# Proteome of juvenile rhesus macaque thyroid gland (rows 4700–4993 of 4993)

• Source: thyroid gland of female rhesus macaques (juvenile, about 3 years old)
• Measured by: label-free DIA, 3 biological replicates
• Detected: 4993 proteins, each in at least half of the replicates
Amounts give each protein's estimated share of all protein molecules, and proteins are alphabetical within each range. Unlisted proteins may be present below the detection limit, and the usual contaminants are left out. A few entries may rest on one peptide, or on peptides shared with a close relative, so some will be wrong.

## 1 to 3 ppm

| Id | Accession | Protein |
| --- | --- | --- |
| A0A1D5Q143 | A0A1D5Q143 |  |
| A0A1D5Q145 | A0A1D5Q145 |  |
| A0A1D5Q2D8 | A0A1D5Q2D8 |  |
| A0A1D5Q4R2 | A0A1D5Q4R2 |  |
| A0A1D5Q5Y1 | A0A1D5Q5Y1 |  |
| A0A1D5Q6F7 | A0A1D5Q6F7 |  |
| A0A1D5Q789 | A0A1D5Q789 |  |
| A0A1D5QB50 | A0A1D5QB50 |  |
| A0A1D5QFG2 | A0A1D5QFG2 |  |
| A0A1D5QIF1 | A0A1D5QIF1 |  |
| A0A1D5QK09 | A0A1D5QK09 |  |
| A0A1D5QVV4 | A0A1D5QVV4 |  |
| A0A1D5R074 | A0A1D5R074 |  |
| A0A1D5R1Q7 | A0A1D5R1Q7 |  |
| A0A1D5R9A7 | A0A1D5R9A7 |  |
| A0A1D5RC11 | A0A1D5RC11 |  |
| A0A1D5RCR3 | A0A1D5RCR3 |  |
| A0A1D5RG09 | A0A1D5RG09 |  |
| A0A1D5RHR8 | A0A1D5RHR8 |  |
| A0A1D5RJS4 | A0A1D5RJS4 |  |
| A0A1D5RK01 | A0A1D5RK01 |  |
| A0A1D5RK09 | A0A1D5RK09 |  |
| A0A1D5RK61 | A0A1D5RK61 |  |
| A0A1I7Q468 | A0A1I7Q468 |  |
| ABCA6 | F6Y772 | ATP binding cassette subfamily A member 6 |
| ACBD5 | F7FYH0 | Acyl-CoA-binding domain-containing protein 5 |
| ACOT8 | F7G1E9 | Acyl-coenzyme A thioesterase 8 |
| ADGRL2 | F6X9F0 | Adhesion G protein-coupled receptor L2 |
| AFAP1 | A0A1D5QGJ2 | Actin filament-associated protein 1 |
| AGAP3 | A0A1D5QGG8 | ArfGAP with GTPase domain, ankyrin repeat and PH domain 3 |
| AHCTF1 | F7FYF6 | AT-hook containing transcription factor 1 |
| AIF1 | G7MRI7 | Allograft inflammatory factor 1 |
| ANAPC7 | G7N5G4 | Anaphase-promoting complex subunit 7 |
| APBB1IP | F6U6N7 | Amyloid beta A4 precursor protein-binding family B member 1-interacting protein |
| APOBEC2 | F7H6K4 | mRNA(cytosine(6666)) deaminase |
| ARFRP1 | G7N417 | ADP-ribosylation factor-related protein 1 |
| ATG9A | F6QR66 | Autophagy-related protein 9 |
| ATPAF1 | H9F4M9 | ATP synthase mitochondrial F1 complex assembly factor 1 isoform 1 |
| B3GALT6 | F7CX70 | Hexosyltransferase |
| B3GNT8 | F6Z1M9 | Hexosyltransferase |
| BAZ1B | F7ETW7 | Tyrosine-protein kinase BAZ1B |
| BFAR | F7HDR2 | Bifunctional apoptosis regulator |
| BIRC6 | F7HH34 | Dual E2 ubiquitin-conjugating enzyme/E3 ubiquitin-protein ligase BIRC6 |
| BNIP2 | A0A1D5QI43 | BCL2 interacting protein 2 |
| BRIX1 | A0A1D5RA59 | Ribosome biogenesis protein BRX1 homolog |
| BYSL | F7GU46 | Bystin like |
| C8orf42 | I0FPI5 | Testis development-related protein |
| CCDC132 | H9F9H5 | Coiled-coil domain-containing protein 132 isoform a |
| CCDC6 | A0A1D5RKH8 | Coiled-coil domain containing 6 |
| CCS | F7FL64 | Copper chaperone for superoxide dismutase |
| CEP170 | F6R8X3 | Centrosomal protein of 170 kDa |
| CEP41 | A0A1D5QXZ4 | Centrosomal protein of 41 kDa |
| CES2 | A0A1D5RFH7 | Carboxylic ester hydrolase |
| CHL1 | F7B8S4 | Neural cell adhesion molecule L1-like protein |
| CMC1 | A0A1D5R8Q1 | COX assembly mitochondrial protein |
| COL9A3 | F7BWP3 | Collagen type IX alpha 3 chain |
| COPZ2 | F6T427 | Coatomer subunit zeta |
| CTCF | G7NQ61 | Transcriptional repressor CTCF |
| CWC15 | F7E4K7 | Spliceosome-associated protein CWC15 homolog |
| DCLK1 | F6YFH3 | Doublecortin like kinase 1 |
| DHX38 | F6Z0F9 | RNA helicase |
| DNAJC13 | A0A1D5Q805 | DnaJ heat shock protein family (Hsp40) member C13 |
| DPYD | A0A1D5QCM1 | Dihydropyrimidine dehydrogenase [NADP(+)] |
| EGK_03188 | G7N4E1 | Selenoprotein O |
| EGK_05269 | G7N9Y0 | 40S ribosomal protein S12 |
| EGK_06710 | G7NEE6 | PHD-type domain-containing protein |
| EGK_06931 | G7NCA1 | SID1 transmembrane family member 2 |
| EGK_07271 | G7NFI6 | EF-hand domain-containing protein |
| EGK_07717 | G7NG63 | Ran-binding protein 6 |
| EGK_08279 | G7NJ36 | EPS-15-interacting protein 2 |
| EGK_09269 | G7NK09 | Kelch repeat and BTB domain-containing protein 7 |
| EGK_10094 | G7NKZ8 | Ferredoxin-2, mitochondrial |
| EGK_12012 | F7GB75 | Transmembrane 4 L6 family member 18 |
| EGK_12245 | G7MKG4 | Melanotransferrin |
| EGK_15144 | F7ABF5 | Small integral membrane protein 8 |
| EGK_15996 | G7MTL1 | Cytochrome P450 |
| EGK_18415 | G7MYW4 | Maleylacetoacetate isomerase |
| EGK_19405 | G7N1H1 | Nucleolar GTP-binding protein 1 |
| EGK_19749 | G7N277 | Sulfotransferase |
| EGK_20513 | G7NRG2 | Eukaryotic peptide chain release factor GTP-binding subunit ERF3B |
| EMILIN2 | F6UKQ5 | EMILIN-2 |
| F6QHU6 | F6QHU6 |  |
| F6R928 | F6R928 |  |
| F6SC78 | F6SC78 |  |
| F6T840 | F6T840 |  |
| F6U2S2 | F6U2S2 |  |
| F6V3D8 | F6V3D8 |  |
| F6VPB9 | F6VPB9 |  |
| F6W9R6 | F6W9R6 |  |
| F6WHG3 | F6WHG3 |  |
| F6WK94 | F6WK94 |  |
| F6YYY3 | F6YYY3 |  |
| F7AGY0 | F7AGY0 |  |
| F7D8B2 | F7D8B2 |  |
| F7FGK6 | F7FGK6 |  |
| F7GTZ5 | F7GTZ5 |  |
| F7H986 | F7H986 |  |
| F7HJY6 | F7HJY6 |  |
| F7HP86 | F7HP86 | Zinc finger and BTB domain-containing protein 20 |
| F7HPS9 | F7HPS9 |  |
| F7HS04 | F7HS04 |  |
| FAM120C | F7DQ97 | Family with sequence similarity 120 member C |
| FAM21A | H9FU87 | WASH complex subunit FAM21A |
| FERRY3 | F6WBF0 | FERRY endosomal RAB5 effector complex subunit 3 |
| FHOD1 | A0A1D5QT42 | Formin homology 2 domain containing 1 |
| FKBP7 | H9FVP8 | peptidylprolyl isomerase |
| FNBP1 | A0A1D5R4Z2 | Formin binding protein 1 |
| FREM2 | F7HN19 | FRAS1-related extracellular matrix protein 2 |
| G7MS36 | G7MS36 |  |
| GDPGP1 | F7FPR4 | GDP-D-glucose phosphorylase 1 |
| GPAM | F6QCL8 | Glycerol-3-phosphate acyltransferase 1, mitochondrial |
| GRIPAP1 | G7NR85 | GRIP1 associated protein 1 |
| HYPK | G7MX15 | Huntingtin interacting protein K |
| IKBKG | F7GMH1 | NF-kappa-B essential modulator |
| INTS1 | F7E4F3 | Integrator complex subunit 1 |
| IPO9 | F6TZU5 | Importin 9 |
| ITGB5 | F7GE04 | Integrin beta |
| IWS1 | A0A1D5QAM6 | Protein IWS1 homolog |
| KCMF1 | H9FXB2 | E3 ubiquitin-protein ligase KCMF1 |
| L1CAM | F7FEV5 | Neural cell adhesion molecule L1 |
| LARP4B | A0A1D5QYJ6 | La ribonucleoprotein 4B |
| LIMS2 | F6X2X1 | LIM and senescent cell antigen-like-containing domain protein |
| LOC100424620 | A0A1D5QQ27 | Survival Motor Neuron Gemin2-binding domain-containing protein |
| LOC100427524 | F7BQW1 | Ficolin 2 |
| LRCH3 | A0A1D5QCK2 | Leucine rich repeats and calponin homology domain containing 3 |
| LTN1 | F6S7U8 | E3 ubiquitin-protein ligase listerin |
| MANEA | F6VNN0 | Glycoprotein endo-alpha-1,2-mannosidase |
| MARS2 | F7HR31 | Methionine--tRNA ligase, mitochondrial |
| MATN4 | A0A1D5Q2A6 | Matrilin 4 |
| MCAT | F6SUC4 | Malonyl-CoA-acyl carrier protein transacylase, mitochondrial |
| MRPL10 | F7DIB5 | Large ribosomal subunit protein uL10m |
| MRPL46 | F7GG54 | Large ribosomal subunit protein mL46 |
| MRPL47 | F6ZQ94 | Large ribosomal subunit protein uL29m |
| MRPL9 | F7EDQ0 | Large ribosomal subunit protein bL9m |
| MRPS30 | F7FT74 | Mitochondrial ribosomal protein S30 |
| MRPS6 | H9FYL5 | Small ribosomal subunit protein bS6m |
| MUCL1 | A0A0E4FJP8 | Mucin-like 1 |
| MYEF2 | A0A1D5QT48 | Myelin expression factor 2 |
| MYL6B | A0A1D5QK52 | Myosin light chain 6B |
| MYOZ1 | F7F2E3 | Myozenin 1 |
| MZT2B | F7FMB4 | Mitotic spindle organizing protein 2B |
| NBN | F7GAU2 | Nibrin |
| NCEH1 | F6PMM4 | Neutral cholesterol ester hydrolase 1 |
| NDUFAF2 | G7MTT6 | Mimitin, mitochondrial |
| NF1 | A0A1D5QDG6 | Neurofibromin |
| NOP10 | G7MWK4 | H/ACA ribonucleoprotein complex subunit 3 |
| NRBP2 | F7ABH2 | Nuclear receptor-binding protein 2 |
| NUMBL | F6Z2Y7 | NUMB like endocytic adaptor protein |
| OAF | F6V7A9 | Out at first protein homolog |
| PADI2 | G7MH55 | Protein-arginine deiminase |
| PHAX | H9EUT2 | Phosphorylated adapter RNA export protein |
| PHF14 | F6WS16 | PHD finger protein 14 |
| PLA2G4B | F7HAF3 | Phospholipase A2 |
| POM121C | F7G907 | POM121 transmembrane nucleoporin C |
| PPP1R14A | F6XFX8 | Protein phosphatase 1 regulatory subunit 14 |
| PRKCB | F7BYH7 | Protein kinase C |
| PSMG1 | F6TGK5 | Proteasome assembly chaperone 1 |
| PWP1 | H9FPB0 | Periodic tryptophan protein 1 homolog |
| QRSL1 | F7HTV5 | Glutamyl-tRNA(Gln) amidotransferase subunit A, mitochondrial |
| RAB11FIP5 | H9FSR0 | Rab11 family-interacting protein 5 |
| RABGGTB | A0A1D5QBT0 | Geranylgeranyl transferase type II subunit beta |
| RAPGEF3 | A0A1D5R7U7 | Rap guanine nucleotide exchange factor 3 |
| RETREG2 | F6RA11 | Reticulophagy regulator family member 2 |
| RGL3 | F6XC79 | Ral guanine nucleotide dissociation stimulator like 3 |
| RHOF | F7GHJ2 | Ras homolog family member F, filopodia associated |
| RIOX1 | F6YUZ8 | Bifunctional lysine-specific demethylase and histidyl-hydroxylase |
| RMDN2 | F6SF23 | Regulator of microtubule dynamics protein 2 |
| RNMTL1 | G7NHK1 | RNA methyltransferase-like protein 1 |
| ROR2 | F6U1X2 | Receptor tyrosine kinase like orphan receptor 2 |
| RTL10 | F6Q9G9 | G protein subunit beta 1 like |
| RTN4R | F6QG32 | Reticulon 4 receptor |
| SCYL2 | F7HDE5 | SCY1-like protein 2 |
| SH3D19 | A0A1D5QUV7 | SH3 domain-containing protein 19 |
| SLC34A2 | F7HDA3 | Sodium-dependent phosphate transport protein 2B |
| SLC9A6 | F7GHK4 | Sodium/hydrogen exchanger |
| SLIT2 | A0A1D5QZU2 | Slit homolog 2 protein |
| SMYD3 | H9ETM0 | Histone-lysine N-methyltransferase SMYD3 |
| SPARCL1 | F6R2E7 | SPARC-like protein 1 |
| SSU72 | F7G576 | RNA polymerase II subunit A C-terminal domain phosphatase SSU72 |
| STK38 | F7D1P8 | non-specific serine/threonine protein kinase |
| STRN4 | H9FTJ7 | Striatin-4 |
| STX18 | A0A1D5Q630 | Syntaxin-18 |
| SUSD2 | H9H481 | Sushi domain containing 2 |
| TAF5 | F7C0P5 | Transcription initiation factor TFIID subunit 5 |
| TAF9B | F6SFX7 | TATA-box binding protein associated factor 9b |
| TAPT1 | F7GLW1 | Transmembrane anterior posterior transformation 1 |
| TBCEL | F7HAJ3 | Tubulin-specific chaperone cofactor E-like protein |
| TCN2 | F7G1U8 | Transcobalamin-2 |
| TENM4 | A0A1D5Q677 | Teneurin-4 |
| TGFB2 | F6ZJX4 | Transforming growth factor beta |
| THAP11 | F6ZKC9 | THAP domain-containing protein 11 |
| THOC2 | A0A1D5RAR1 | THO complex subunit 2 |
| TMBIM6 | F7GWD0 | Bax inhibitor 1 |
| TMEM106B | A0A1D5Q515 | Transmembrane protein 106B |
| TOR1B | F7GVH5 | Torsin family 1 member B |
| TRMT1 | F6RHQ5 | tRNA (guanine(26)-N(2))-dimethyltransferase |
| TRPM4 | A0A1D5R2W5 | Transient receptor potential cation channel subfamily M member 4 |
| TSPAN1 | F7GF39 | Tetraspanin |
| TTC7A | A0A1D5QN74 | Tetratricopeptide repeat domain 7A |
| UBAP2 | F7F5E3 | Ubiquitin associated protein 2 |
| UCKL1 | F6Q8Q4 | Uridine-cytidine kinase |
| USP24 | F6TPR6 | Ubiquitin carboxyl-terminal hydrolase 24 |
| VPS41 | A0A1D5QJ16 | Vacuolar protein sorting-associated protein 41 homolog |
| VWA2 | F6YHR1 | von Willebrand factor A domain-containing protein 2 |
| WDR3 | F6WR72 | WD repeat-containing protein 3 |
| WIPI1 | F7F2W8 | WD repeat domain phosphoinositide-interacting protein 1 |
| ZC3H14 | F6Q8I2 | Zinc finger CCCH domain-containing protein 14 |
| ZNF22 | F6VBL3 | Zinc finger protein 22 |
| ZW10 | F7GVG6 | Centromere/kinetochore protein zw10 homolog |

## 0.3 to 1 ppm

| Gene or accession | Accession | Description |
| --- | --- | --- |
| A0A1D5Q581 | A0A1D5Q581 |  |
| A0A1D5QF62 | A0A1D5QF62 |  |
| A0A1D5R039 | A0A1D5R039 |  |
| A0A1D5R0L4 | A0A1D5R0L4 |  |
| A0A1D5R1E8 | A0A1D5R1E8 |  |
| A0A1D5R233 | A0A1D5R233 |  |
| A0A1D5RB14 | A0A1D5RB14 |  |
| A0A1D5RCI4 | A0A1D5RCI4 |  |
| A0A1D5RJR6 | A0A1D5RJR6 |  |
| A0A1D5RL85 | A0A1D5RL85 |  |
| ADGRE5 | F6TY46 | Adhesion G protein-coupled receptor E5 |
| ANO1 | A0A1D5Q642 | Anoctamin |
| AP5B1 | A0A1D5QH69 | AP-5 complex subunit beta-1 |
| ATP6V1G1 | F6Z8T3 | V-type proton ATPase subunit G |
| B4GALT7 | A0A1D5QQ52 | Beta-1,4-galactosyltransferase |
| BCR | F6SE57 | BCR activator of RhoGEF and GTPase |
| CBX6 | A0A1D5QQQ4 | Chromobox 6 |
| CD82 | G7NDI8 | Tetraspanin |
| CDK19 | A0A1D5Q0C6 | cyclin-dependent kinase |
| COX20 | A0A1D5QVD5 | Cytochrome c oxidase assembly protein COX20, mitochondrial |
| CRPPA | A0A1D5RHT4 | D-ribitol-5-phosphate cytidylyltransferase |
| DCAF5 | A0A1D5QLQ8 | DDB1- and CUL4-associated factor 5 |
| DHRS7B | A0A1D5QKN8 | Dehydrogenase/reductase SDR family member 7B |
| DHX32 | F7ERZ7 | Putative pre-mRNA-splicing factor ATP-dependent RNA helicase DHX32 |
| DHX36 | F6U0V1 | ATP-dependent DNA/RNA helicase DHX36 |
| DOLK | F7HSL4 | dolichol kinase |
| DST | F6R9Z1 | Dystonin |
| EFHD2 | F6UUX9 | EF-hand domain family member D2 |
| EGK_01461 | G7ME35 | Spectrin alpha chain, erythrocytic 1 |
| EGK_03533 | G7N6Q5 | Glucoside xylosyltransferase 1 |
| EGK_13949 | G7MLX0 | Lanosterol 14-alpha demethylase |
| EGK_14004 | G7MM17 | DUF4097 domain-containing protein |
| EGK_15149 | G7MPW1 | Probable arginine--tRNA ligase, mitochondrial |
| EGK_20087 | G7N167 | Protein FAM160B1 |
| EGK_20113 | G7N188 | Sideroflexin-4 |
| EP400 | F7F7Z2 | E1A-binding protein p400 |
| F6RPS6 | F6RPS6 |  |
| F6TQK0 | F6TQK0 |  |
| F6U6C6 | F6U6C6 |  |
| F6V8Y4 | F6V8Y4 |  |
| F6VGA4 | F6VGA4 |  |
| F6WCD0 | F6WCD0 |  |
| F6XRL0 | F6XRL0 |  |
| F7GEA7 | F7GEA7 |  |
| FHL2 | F6U4Q6 | Four and a half LIM domains 2 |
| GAL3ST3 | I2CUT0 | Galactose-3-O-sulfotransferase 3 |
| GTF3C3 | F7F8I5 | General transcription factor 3C polypeptide 3 isoform 1 |
| HEATR3 | F7G6J0 | HEAT repeat-containing protein 3 |
| HK3 | G7MU33 | Hexokinase-3 |
| INA | F7DY27 | Vimentin |
| LGALS8 | F6UKX3 | Galectin |
| LIMK2 | F6YXQ1 | E3 ubiquitin-protein ligase RNF |
| LLPH | F6TQE1 | Protein LLP homolog |
| MOSPD2 | F7DQB0 | Motile sperm domain-containing protein 2 |
| NAA25 | F6QVJ9 | N-alpha-acetyltransferase 25, NatB auxiliary subunit |
| NAA35 | F7FX53 | N-alpha-acetyltransferase 35, NatC auxiliary subunit |
| NINJ1 | F7BWD3 | Ninjurin-1 |
| OSBPL5 | A0A1D5Q2F3 | Oxysterol-binding protein |
| PCOLCE2 | F6WTG2 | Procollagen C-endopeptidase enhancer 2 |
| PITPNM1 | F7H788 | Membrane-associated phosphatidylinositol transfer protein 1 isoform a |
| PLEK | F7HM67 | Pleckstrin |
| PLEKHA5 | A0A1D5R657 | Pleckstrin homology domain containing A5 |
| RALGAPA1 | F7G7T2 | Ral GTPase activating protein catalytic subunit alpha 1 |
| RFC3 | F7E8F3 | Replication factor C subunit 3 |
| RPF2 | A0A1D5Q5D7 | Ribosome production factor 2 homolog |
| SCARA5 | G7N0S4 | Scavenger receptor class A member 5 |
| SDF2 | G7NGK2 | Stromal cell-derived factor 2 |
| SHANK3 | H9F097 | SH3 and multiple ankyrin repeat domains protein 3 |
| SLC30A5 | F7F367 | Zinc transporter |
| SMUG1 | F6PUL5 | Single-strand selective monofunctional uracil DNA glycosylase |
| SPTLC2 | A0A1D5Q2N7 | serine C-palmitoyltransferase |
| STEAP3 | A0A1D5R0G5 | STEAP3 metalloreductase |
| SYBU | F6YA32 | Syntabulin |
| TCF25 | A0A1D5Q5N5 | Transcription factor 25 |
| THBS3 | A0A1D5Q586 | Thrombospondin 3 |
| UBAC1 | F7C939 | UBA domain containing 1 |
| USP13 | F7EMP5 | Ubiquitin carboxyl-terminal hydrolase |
| UTP20 | F6S843 | UTP20 small subunit processome component |
| VAV3 | F7BD31 | Proto-oncogene vav |
| VPS8 | A0A1D5QIN0 | Vacuolar protein sorting-associated protein 8 homolog |
| WDR24 | A0A1D5REC0 | GATOR2 complex protein WDR24 |
| ZER1 | F7G019 | Protein zer-1 homolog |

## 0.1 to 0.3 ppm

| Gene or accession | Protein name |
| --- | --- |
| A0A1D5R1X9 |  |
| F6UQX2 |  |
| RFC1 | Replication factor C subunit 1 |